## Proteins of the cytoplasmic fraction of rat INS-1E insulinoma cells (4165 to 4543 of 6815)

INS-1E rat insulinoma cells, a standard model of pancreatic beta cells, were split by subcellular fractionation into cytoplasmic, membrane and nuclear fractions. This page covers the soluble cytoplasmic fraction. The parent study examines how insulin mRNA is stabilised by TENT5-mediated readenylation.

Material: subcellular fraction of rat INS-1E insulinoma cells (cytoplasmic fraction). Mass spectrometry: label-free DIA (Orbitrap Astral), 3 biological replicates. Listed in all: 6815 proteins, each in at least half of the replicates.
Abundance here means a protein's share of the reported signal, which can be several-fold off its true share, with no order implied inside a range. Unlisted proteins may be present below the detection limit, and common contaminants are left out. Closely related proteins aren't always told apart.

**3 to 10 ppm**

| gene name | protein |
| --- | --- |
| A0ABK0LR25 | Uncharacterized protein |
| Abhd17b | Alpha/beta hydrolase domain-containing protein 17B |
| Ablim2 | Actin binding LIM protein family, member 2 |
| Abtb3 | Ankyrin repeat- and BTB/POZ domain-containing protein 3 |
| Actl6b | Actin-like protein 6B |
| Adat3 | Probable inactive tRNA-specific adenosine deaminase-like protein 3 |
| Adprhl1 | ADP-ribosylhydrolase like 1 |
| Adprm | ADP-ribose/CDP-alcohol diphosphatase, manganese-dependent |
| Afg2a | AFG2 AAA ATPase homolog A |
| Aldh3a2 | Aldehyde dehydrogenase family 3 member A2 |
| Als2 | Alsin |
| Ankh | ANKH inorganic pyrophosphate transport regulator |
| Anln | Anillin, actin binding protein |
| Apex2 | DNA-(apurinic or apyrimidinic site) endonuclease |
| Arap2 | Arf-GAP with Rho-GAP domain, ANK repeat and PH domain-containing protein 2 |
| Arb2a | ARB2 cotranscriptional regulator A |
| Arhgap21 | Rho GTPase activating protein 21 |
| Arhgef2 | Rho guanine nucleotide exchange factor 2 |
| Armc5 | Armadillo repeat-containing protein 5 |
| Asb3 | Ankyrin repeat and SOCS box-containing 3 |
| Aspm | Assembly factor for spindle microtubules |
| Atad3a | ATPase family AAA domain-containing protein 3A |
| Atf7ip | Activating transcription factor 7 interacting protein |
| Atg10 | Ubiquitin-like-conjugating enzyme ATG10 |
| Atl3 | Atlastin GTPase 3 |
| Atp2c2 | Calcium-transporting ATPase type 2C member 2 |
| Atp6ap2 | Renin receptor |
| Bad | Bcl2-associated agonist of cell death |
| Bbs4 | BBSome complex member BBS4 |
| Bbs9 | Bardet-Biedl syndrome 9 |
| Bcas2 | Pre-mRNA-splicing factor SPF27 |
| Bcl7c | BAF chromatin remodeling complex subunit BCL7C |
| Bcl9 | B-cell CLL/lymphoma 9 protein |
| Bicc1 | BicC family RNA binding protein 1 |
| Blnk | B-cell linker protein |
| Bltp2 | Ribosomal protein S6 kinase related |
| Bmp1 | Metalloendopeptidase |
| Brsk1 | Serine/threonine-protein kinase BRSK1 |
| Brwd3 | Bromodomain and WD repeat domain containing 3 |
| Bsdc1 | BSD domain containing 1 |
| Btg1 | Protein BTG1 |
| C2cd4c | C2 calcium-dependent domain containing 4C |
| C5h1orf174 | Similar to human chromosome 1 open reading frame 174 |
| C9orf72 | Guanine nucleotide exchange factor C9orf72 homolog |
| Cadps2 | Calcium dependent secretion activator 2 |
| Calcoco1 | Calcium-binding and coiled-coil domain-containing protein 1 |
| Calu | Calumenin |
| Ccar1 | Cell division cycle and apoptosis regulator protein 1 |
| Ccnb2 | Cyclin B2 |
| Ccnd3 | G1/S-specific cyclin-D3 |
| Ccnk | Cyclin-K |
| Ccny | Cyclin Y |
| Cdc45 | Cell division cycle 45 |
| Cdin1 | CDAN1-interacting nuclease 1 |
| Cdk11b | Cyclin-dependent kinase 11B |
| Cdk19 | cyclin-dependent kinase |
| Cdk5rap2 | CDK5 regulatory subunit-associated protein 2 |
| Cdk5rap3 | CDK5 regulatory subunit associated protein 3 |
| Cdkn2c | Cyclin-dependent kinase 4 inhibitor C |
| Cdt1 | DNA replication factor Cdt1 |
| Cdyl | Chromodomain Y-like |
| Celf4 | CUGBP Elav-like family member 4 |
| Cep131 | Centrosomal protein 131 |
| Cep250 | Centrosomal protein 250 |
| Cep55 | Centrosomal protein of 55 kDa |
| Chaf1b | Chromatin assembly factor 1 subunit B |
| Chd1 | Chromodomain helicase DNA binding protein 1 |
| Chfr | E3 ubiquitin-protein ligase CHFR |
| Chp1 | Calcineurin B homologous protein 1 |
| Cibar1 | CBY1 interacting BAR domain containing 1 |
| Clasp2 | Cytoplasmic linker associated protein 2 |
| Cldnd1 | Claudin domain containing 1 |
| Cntnap4 | Contactin associated protein family member 4 |
| Commd10 | COMM domain containing 10 |
| Commd5 | COMM domain-containing protein 5 |
| Cpd | Carboxypeptidase D |
| Cptp | Ceramide-1-phosphate transfer protein |
| Cstf1 | Cleavage stimulation factor subunit 1 |
| Ctsl | Procathepsin L |
| Cuedc1 | CUE domain containing 1 |
| Cwc15 | Spliceosome-associated protein CWC15 homolog |
| Cxxc1 | CXXC-type zinc finger protein 1 |
| Cygb | Cytoglobin |
| Daglb | Diacylglycerol lipase-beta |
| Dapk3 | Death-associated protein kinase 3 |
| Dcaf10 | DDB1- and CUL4-associated factor 10 |
| Dcun1d4 | DCN1-like protein |
| Ddx47 | RNA helicase |
| Depdc5 | GATOR1 complex protein DEPDC5 |
| Dffa | DNA fragmentation factor subunit alpha |
| Dgki | Diacylglycerol kinase iota |
| Dhx40 | Probable ATP-dependent RNA helicase DHX40 |
| Dido1 | Death-inducer obliterator 1 |
| Dnajc13 | DnaJ heat shock protein family (Hsp40) member C13 |
| Dock9 | Dedicator of cytokinesis 9 |
| Dok1 | Docking protein 1 |
| Dus4l | tRNA-dihydrouridine synthase |
| Dusp28 | Dual specificity phosphatase 28 |
| Dynlt3 | Dynein light chain Tctex-type 3 |
| Efhc1 | EF-hand domain containing 1 |
| Efr3b | EFR3 homolog B |
| Egln1 | Egl nine homolog 1 |
| Eif4ebp2 | Eukaryotic translation initiation factor 4E binding protein 2 |
| Eml3 | Echinoderm microtubule-associated protein-like 3 |
| ENSRNOG00000065389 | Family with sequence similarity 186 member A |
| Entpd3 | Nucleoside triphosphate diphosphohydrolase 3 |
| Entrep2 | Endosomal transmembrane epsin interactor 2 |
| Espn | Espin |
| Esyt1 | Extended synaptotagmin-1 |
| Evi5 | Ecotropic viral integration site 5 |
| Evpl | Envoplakin |
| Exosc10 | Exosome complex component 10 |
| Exosc3 | Ribosomal RNA-processing protein 40 |
| Exosc4 | Exosome complex component RRP41 |
| Exosc6 | Exosome complex component MTR3 |
| Ezh2 | Histone-lysine N-methyltransferase EZH2 |
| Fam107b | Family with sequence similarity 107, member B |
| Fam117b | Family with sequence similarity 117, member B |
| Fam151b | Family with sequence similarity 151, member B |
| Fam168a | Family with sequence similarity 168, member A |
| Fam3c | Protein FAM3C |
| Fam53c | Family with sequence similarity 53, member C |
| Fam76b | Protein FAM76B |
| Fancg | FA complementation group G |
| Farp1 | FERM, ARHGEF and pleckstrin domain-containing protein 1 |
| Fbrsl1 | Fibrosin-like 1 |
| Fbxo16 | F-box protein 16 |
| Fbxo38 | F-box protein 38 |
| Fbxo45 | F-box/SPRY domain-containing protein 1 |
| Fchsd2 | F-BAR and double SH3 domains protein 2 |
| Fggy | FGGY carbohydrate kinase domain containing |
| Fhl2 | Four and a half LIM domains protein 2 |
| Fhod3 | Formin homology 2 domain containing 3 |
| Flywch2 | FLYWCH family member 2 |
| Fmnl2 | Formin-like 2 |
| Fn3k | protein-ribulosamine 3-kinase |
| Gabpb1 | GA binding protein transcription factor subunit beta 1 |
| Gabpb2 | GA binding protein transcription factor subunit beta 2 |
| Gap43 | Neuromodulin |
| Gas2l1 | Growth arrest-specific 2 like 1 |
| Gas6 | Growth arrest-specific protein 6 |
| Gkap1 | G kinase-anchoring protein 1 |
| Glg1 | Golgi apparatus protein 1 |
| Gna13 | Guanine nucleotide-binding protein subunit alpha-13 |
| Gnl2 | Nucleolar GTP-binding protein 2 |
| Gpr107 | Protein GPR107 |
| Gtf2ird2 | GTF2I repeat domain containing 2 |
| Gtf3c1 | General transcription factor IIIC subunit 1 |
| Gtf3c2 | General transcription factor 3C polypeptide 2 |
| Gtf3c3 | General transcription factor IIIC subunit 3 |
| Haus4 | HAUS augmin-like complex, subunit 4 |
| Haus5 | HAUS augmin-like complex, subunit 5 |
| Hells | Proliferation-associated SNF2-like protein |
| Hexim2 | HEXIM P-TEFb complex subunit 2 |
| Hirip3 | HIRA interacting protein 3 |
| Hltf | Helicase-like transcription factor |
| Hmces | Abasic site processing protein HMCES |
| Hmg20a | High mobility group protein 20A |
| Hmga1 | High mobility group protein HMG-I/HMG-Y |
| Hnrnph3 | Heterogeneous nuclear ribonucleoprotein H3 |
| Hormad2 | HORMA domain containing 2 |
| Hycc1 | Hyccin PI4KA lipid kinase complex subunit 1 |
| Ifi35 | Interferon-induced protein 35 |
| Ift57 | Intraflagellar transport protein 57 homolog |
| Ift81 | Intraflagellar transport protein 81 homolog |
| Il6st | Interleukin-6 receptor subunit beta |
| Insm1 | INSM transcriptional repressor 1 |
| Ints11 | Integrator complex subunit 11 |
| Ip6k1 | Inositol hexakisphosphate kinase 1 |
| Isl1 | Insulin gene enhancer protein ISL-1 |
| Itpr3 | Inositol 1,4,5-trisphosphate-gated calcium channel ITPR3 |
| Kbtbd11 | Kelch repeat and BTB domain containing 11 |
| Kctd1 | Potassium channel tetramerization domain containing 1 |
| Kctd14 | Potassium channel tetramerization domain containing 14 |
| Kdm5a | [histone H3]-trimethyl-L-lysine(4) demethylase |
| Kif1b | Kinesin-like protein KIF1B |
| Kndc1 | Kinase non-catalytic C-lobe domain-containing protein 1 |
| Kras | GTPase KRas |
| Lgals3bp | Galectin-3-binding protein |
| LOC102546572 | Zinc finger protein 709-like |
| Lrch2 | Leucine rich repeats and calponin homology domain containing 2 |
| Lrrc14 | Leucine-rich repeat-containing protein 14 |
| Lsm10 | U7 snRNA-associated Sm-like protein LSm10 |
| Lzts2 | Leucine zipper putative tumor suppressor 2 |
| Maf1 | Repressor of RNA polymerase III transcription MAF1 homolog |
| Magi1 | Membrane associated guanylate kinase, WW and PDZ domain containing 1 |
| Man2a1 | Alpha-mannosidase 2 |
| Man2b1 | Alpha-mannosidase |
| Map4k3 | Mitogen-activated protein kinase kinase kinase kinase |
| Mapk8ip2 | C-Jun-amino-terminal kinase-interacting protein 2 |
| Mavs | Mitochondrial antiviral-signaling protein |
| Mbd3 | Methyl-CpG binding domain protein 3 |
| Mblac2 | Acyl-coenzyme A thioesterase MBLAC2 |
| Mbnl1 | Muscleblind-like protein 1 |
| Mcc | MCC regulator of WNT signaling pathway |
| Med22 | Mediator of RNA polymerase II transcription subunit 22 |
| Mettl22 | Methyltransferase 22, Kin17 lysine |
| Mettl3 | mRNA m(6)A methyltransferase |
| Mex3a | Mex-3 RNA binding family member A |
| Mgll | Monoglyceride lipase |
| Mindy4 | Ubiquitin carboxyl-terminal hydrolase MINDY |
| Mios | Meiosis regulator for oocyte development |
| Mlh1 | DNA mismatch repair protein MLH1 |
| Morf4l1 | Mortality factor 4-like protein 1 |
| Mospd2 | Motile sperm domain-containing protein 2 |
| Mphosph6 | M phase phosphoprotein 6 |
| Mpp3 | MAGUK p55 subfamily member 3 |
| Mre11 | Double-strand break repair protein |
| Mrps18c | Glycerol-3-phosphate acyltransferase 3 |
| Mrto4 | Ribosome assembly factor mrt4 |
| Msantd2 | Myb/SANT DNA binding domain containing 2 |
| Mt3 | Metallothionein-3 |
| Mtcl1 | Microtubule crosslinking factor 1 |
| Nacc1 | Nucleus accumbens-associated protein 1 |
| Naga | Alpha-N-acetylgalactosaminidase |
| Ndrg2 | Protein NDRG2 |
| Nfatc3 | Nuclear factor of activated T-cells, cytoplasmic 3 |
| Nfic | Nuclear factor 1 |
| Nfx1 | Transcriptional repressor NF-X1 |
| Nfyb | Nuclear transcription factor Y subunit beta |
| Nherf2 | Na(+)/H(+) exchange regulatory cofactor NHE-RF |
| Nkx6-1 | Homeobox protein Nkx-6.1 |
| Nme7 | Nucleoside diphosphate kinase homolog 7 |
| Nsmce2 | E3 SUMO-protein ligase NSE2 |
| Nsun6 | NOP2/Sun RNA methyltransferase 6 |
| Nudt15 | Nudix hydrolase 15 |
| Oip5 | Opa interacting protein 5 |
| Optn | Optineurin |
| Orc5 | Origin recognition complex subunit 5 |
| Osbp2 | Oxysterol-binding protein |
| Osbpl6 | Oxysterol-binding protein |
| Otud4 | ubiquitinyl hydrolase 1 |
| P16391 | RT1 class I histocompatibility antigen, AA alpha chain |
| P33monox | Putative monooxygenase p33MONOX |
| Pan3 | PAN2-PAN3 deadenylation complex subunit PAN3 |
| Pcbp4 | Poly(rC) binding protein 4 |
| Pde11a | Dual 3',5'-cyclic-AMP and -GMP phosphodiesterase 11A |
| Pde7a | Phosphodiesterase |
| Pdlim4 | PDZ and LIM domain protein 4 |
| Phactr2 | Phosphatase and actin regulator |
| Phkg2 | Phosphorylase b kinase gamma catalytic chain, liver/testis isoform |
| Pik3cb | Phosphatidylinositol 4,5-bisphosphate 3-kinase catalytic subunit beta isoform |
| Plekhg3 | Pleckstrin homology and RhoGEF domain containing G3 |
| Plxnb2 | Plexin-B2 |
| Pms1 | PMS1 homolog 1, mismatch repair system component |
| Pofut2 | GDP-fucose protein O-fucosyltransferase 2 |
| Polb | DNA polymerase beta |
| Polk | DNA polymerase kappa |
| Polr1a | DNA-directed RNA polymerase subunit |
| Polr2m | DNA-directed RNA polymerase II subunit GRINL1A |
| Polr3f | DNA-directed RNA polymerase III subunit RPC6 |
| Ppp1r10 | Serine/threonine-protein phosphatase 1 regulatory subunit 10 |
| Ppp1r14c | Protein phosphatase 1 regulatory subunit 14C |
| Prcp | Lysosomal Pro-X carboxypeptidase |
| Prmt2 | Protein arginine methyltransferase 2 |
| Ptbp2 | Polypyrimidine tract-binding protein 2 |
| Ptpn9 | Tyrosine-protein phosphatase non-receptor type 9 |
| R3hdm2 | R3H domain containing 2 |
| Rab11fip1 | Rab11 family-interacting protein 1 |
| Rab11fip2 | Rab11 family-interacting protein 2 |
| Rabl3 | Rab-like protein 3 |
| Rad51 | DNA repair protein RAD51 homolog |
| Rap1a | Ras-related protein Rap-1A |
| Rassf5 | Ras association domain-containing protein 5 |
| Reep5 | Receptor expression-enhancing protein 5 |
| Rfx1 | Regulatory factor X1 |
| Rimoc1 | RAB7A interacting MON1-CCZ1 complex subunit 1 |
| Rnf216 | Ring finger protein 216 |
| Rnls | Renalase, FAD-dependent amine oxidase |
| Rorc | RAR-related orphan receptor C |
| Rpap2 | RNA polymerase II subunit B1 CTD phosphatase Rpap2 |
| Rpgr | X-linked retinitis pigmentosa GTPase regulator |
| Rps6kc1 | Ribosomal protein S6 kinase delta-1 |
| Rpusd1 | RNA pseudouridine synthase domain containing 1 |
| Rsbn1l | Round spermatid basic protein 1-like |
| Rxra | Retinoic acid receptor RXR-alpha |
| Sat2 | Spermidine/spermine N1-acetyltransferase family member 2 |
| Scaper | S-phase cyclin A-associated protein in the ER |
| Scly | Selenocysteine lyase |
| Scpep1 | Retinoid-inducible serine carboxypeptidase |
| Scyl3 | SCY1 like pseudokinase 3 |
| Sec14l1 | SEC14-like protein 1 |
| Sec62 | Translocation protein SEC62 |
| Serf2 | Small EDRK-rich factor 2 |
| Setd1a | [histone H3]-lysine(4) N-methyltransferase |
| Setd1b | [histone H3]-lysine(4) N-methyltransferase |
| Sgf29 | SAGA-associated factor 29 |
| Shank3 | SH3 and multiple ankyrin repeat domains protein 3 |
| Sik2 | non-specific serine/threonine protein kinase |
| Sin3b | SIN3 transcription regulator family member B |
| Slc30a8 | Proton-coupled zinc antiporter SLC30A8 |
| Slc7a2 | Cationic amino acid transporter 2 |
| Slu7 | Pre-mRNA-splicing factor SLU7 |
| Smg1 | Serine/threonine-protein kinase SMG1 |
| Smg7 | Nonsense-mediated mRNA decay factor |
| Smn1 | Survival motor neuron protein |
| Smyd4 | Protein-lysine N-methyltransferase SMYD4 |
| Snrk | SNF-related serine/threonine-protein kinase |
| Sp4 | Sp4 transcription factor |
| Spats2 | Spermatogenesis associated, serine-rich 2 |
| Spryd7 | SPRY domain-containing protein 7 |
| Sptan1 | Spectrin alpha chain, non-erythrocytic 1 |
| Srbd1 | S1 RNA-binding domain-containing protein 1 |
| Ssh1 | protein-serine/threonine phosphatase |
| St18 | ST18 C2H2C-type zinc finger transcription factor |
| Stambpl1 | STAM binding protein-like 1 |
| Stard7 | StAR-related lipid transfer protein 7, mitochondrial |
| Strbp | Spermatid perinuclear RNA-binding protein |
| Strip2 | Striatin interacting protein 2 |
| Stxbp5 | Syntaxin-binding protein 5 |
| Susd2 | Sushi domain containing 2 |
| Sv2a | Synaptic vesicle glycoprotein 2A |
| Syne2 | Nesprin-2 |
| Taf1 | Transcription initiation factor TFIID subunit |
| Taf6l | TAF6-like RNA polymerase II p300/CBP-associated factor-associated factor 65 kDa subunit 6L |
| Tanc2 | Tetratricopeptide repeat, ankyrin repeat and coiled-coil containing 2 |
| Tbc1d16 | TBC1 domain family, member 16 |
| Tbp | TATA box binding protein |
| Tent4a | Terminal nucleotidyltransferase 4A |
| Terf2ip | Telomeric repeat-binding factor 2-interacting protein 1 |
| Thoc5 | THO complex subunit 5 |
| Thumpd2 | THUMP domain containing 2 |
| Tlk2 | Tousled-like kinase 2 |
| Tm9sf4 | Transmembrane 9 superfamily member 4 |
| Tma16 | Translation machinery-associated protein 16 |
| Tmem167a | Protein kish |
| Tmf1 | TATA element modulatory factor 1 |
| Tnk1 | Non-receptor tyrosine-protein kinase TNK1 |
| Top3b | DNA topoisomerase |
| Tor1b | Torsin |
| Trak2 | Trafficking kinesin-binding protein 2 |
| Trappc14 | Trafficking protein particle complex subunit 14 |
| Trappc6a | Trafficking protein particle complex subunit 6A |
| Trim24 | RING-type E3 ubiquitin transferase |
| Trim65 | E3 ubiquitin-protein ligase TRIM65 |
| Triobp | TRIO and F-actin binding protein |
| Trip4 | Thyroid hormone receptor interactor 4 |
| Tstd2 | Thiosulfate sulfurtransferase/rhodanese-like domain-containing protein 2 |
| Ttc7b | Tetratricopeptide repeat domain 7B |
| Ttll1 | Polyglutamylase complex subunit TTLL1 |
| Tusc2 | Tumor suppressor 2, mitochondrial calcium regulator |
| Txlng | Taxilin gamma |
| Txndc12 | Thioredoxin domain-containing protein 12 |
| Tyw5 | tRNA-yW synthesizing protein 5 |
| Ube2w | Ubiquitin-conjugating enzyme E2 W |
| Ulk2 | non-specific serine/threonine protein kinase |
| Ulk3 | Serine/threonine-protein kinase ULK3 |
| Unk | Unk zinc finger |
| Urm1 | Ubiquitin-related modifier 1 |
| Usp38 | ubiquitinyl hydrolase 1 |
| Vamp3 | Vesicle-associated membrane protein 3 |
| Vgf | Neurosecretory protein VGF |
| Virma | Vir like m6A methyltransferase associated |
| Vps13b | Vacuolar protein sorting 13 homolog B |
| Vps13d | Vacuolar protein sorting 13 homolog D |
| Vps26c | Vacuolar protein sorting-associated protein 26C |
| Vps37b | VPS37B subunit of ESCRT-I |
| Vps39 | VPS39 subunit of HOPS complex |
| Vps54 | Vacuolar protein sorting-associated protein 54 |
| Vrk3 | Serine/threonine-protein kinase VRK3 |
| Wdr35 | WD repeat-containing protein 35 |
| Wdr53 | WD repeat domain 53 |
| Wdr59 | WD repeat domain 59 |
| Wdtc1 | WD and tetratricopeptide repeats protein 1 |
| Wnk4 | Serine/threonine-protein kinase WNK4 |
| Yeats4 | YEATS domain-containing protein 4 |
| Zbtb10 | Zinc finger and BTB domain containing 10 |
| Zbtb2 | Zinc finger and BTB domain containing 2 |
| Zbtb33 | Transcriptional regulator Kaiso |
| Zdhhc5 | Palmitoyltransferase ZDHHC5 |
| Zfp358 | Zinc finger protein 358 |
| Zfp444 | Zinc finger protein 444 |
| Zfp512b | Zinc finger protein 512B |
| Zfp629 | Zinc finger protein 629 |
| Zfp704 | Zinc finger protein 704 |
| Zfp94 | Zinc finger protein 94 |
| Znf143 | Zinc finger protein 143 |
| Znrf2 | E3 ubiquitin-protein ligase ZNRF2 |
| Zscan22 | Zinc finger and SCAN domain containing 22 |